**PP_1488 (Methyl-accepting chemotaxis transducer) in Pseudomonas putida**

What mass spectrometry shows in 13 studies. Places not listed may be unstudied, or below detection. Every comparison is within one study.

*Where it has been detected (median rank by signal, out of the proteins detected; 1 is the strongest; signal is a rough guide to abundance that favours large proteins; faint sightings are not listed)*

  cultured cells: #610 of 2000 (13 studies, middle half 520 to 810)

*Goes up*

  acetate vs glucose as carbon source, in Pseudomonas putida KT2440 wild-type strain cultures: 1.9-fold (n=3)
  CRISPRi of PP_0812, PP_0815 vs control strain, in Pseudomonas putida KT2440 isoprenol-producing CRISPRi strains: 2.4-fold (n=3)
  CRISPRi PP_0812+PP_0813+PP_1317 vs control strain, in Pseudomonas putida KT2440 CRISPRi strains engineered for isoprenol production: 1.8-fold (n=3)

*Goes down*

  isoprenol vs no isoprenol, in Pseudomonas putida KT2440 strain HGL0496 cultured in M9 glucose medium: 1.6-fold (n=3)
  isoprenol vs no isoprenol, in Pseudomonas putida KT2440 strain HGL0640 cultured in M9 glucose medium: 1.6-fold (n=3)
  acetate-evolved clone vs parental strain, both grown in 100 mM acetate, in genome-reduced Pseudomonas putida KT2440 SEM1.4 cells grown on acetate minimal medium: 2.4-fold (n=4)
  gacA E197K and fabB L77P double mutant vs parental strain, both grown in 100 mM acetate, in genome-reduced Pseudomonas putida KT2440 SEM1.4 cells grown on acetate minimal medium: 2-fold (n=4)

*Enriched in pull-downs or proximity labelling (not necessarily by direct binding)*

  PQQ2 probe vs native PQQ, in Pseudomonas putida KT2440 cells labeled in situ and enriched on streptavidin: 2.3-fold (n=4)